# RNA polymerase II-associated protein 1, putative (PF3D7_1032900), Plasmodium falciparum

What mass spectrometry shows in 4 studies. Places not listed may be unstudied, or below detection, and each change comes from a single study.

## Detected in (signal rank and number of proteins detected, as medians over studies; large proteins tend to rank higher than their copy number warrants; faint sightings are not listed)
• cultured cells (Plasmodium falciparum with Homo sapiens)  no. 870 of 2500 (1 study)
• cultured cells  no. 1300 of 3800 (2 studies, 920 to 1700)

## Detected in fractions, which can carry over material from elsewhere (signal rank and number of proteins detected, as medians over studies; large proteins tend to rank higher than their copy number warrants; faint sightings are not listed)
• gametocytes, 45-60% sucrose fraction  no. 420 of 1700 (1 study)
• gametocytes, 35-45% sucrose fraction  no. 500 of 1700 (1 study)